CHMP2B, Charged multivesicular body protein 2b in Bos taurus

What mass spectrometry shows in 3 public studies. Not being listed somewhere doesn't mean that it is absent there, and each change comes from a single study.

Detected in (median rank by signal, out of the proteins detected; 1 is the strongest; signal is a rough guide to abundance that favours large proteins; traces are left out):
- myoblasts: no. 1500 of 4800 (1 study)
- MDBK cells (Bos taurus with Caprine alphaherpesvirus 1): no. 1400 of 3100 (1 study)
- MDBK cells: no. 1400 of 3100 (1 study)

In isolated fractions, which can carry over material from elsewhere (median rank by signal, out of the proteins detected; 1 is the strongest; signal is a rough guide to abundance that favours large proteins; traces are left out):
- seminal plasma, extracellular vesicles: no. 510 of 1800 (1 study)